PF3D7_1403900 – Serine/threonine protein phosphatase CPPED1, putative, Plasmodium falciparum

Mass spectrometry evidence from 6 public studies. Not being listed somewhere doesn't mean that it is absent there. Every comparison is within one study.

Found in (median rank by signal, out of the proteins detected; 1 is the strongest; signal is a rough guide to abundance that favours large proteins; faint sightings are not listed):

- stage V gametocytes  #120 of 2300 (1 study)
- cultured cells  #280 of 3800 (2 studies, 250 to 300)
- cultured cells (Plasmodium falciparum with Homo sapiens)  #400 of 2600 (1 study)
- asexual blood stage (Plasmodium falciparum with Homo sapiens)  #950 of 5900 (1 study)
- gametocytes  #1600 of 4300 (1 study)

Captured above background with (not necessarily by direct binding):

- PfAP2-P-3HA pull-down vs control pull-down [anti-HA immunoprecipitates from Plasmodium falciparum DiCre clone II3 parasites in human erythrocytes at 16 h post-invasion]: quantified only in PfAP2-P-3HA IP (n=3)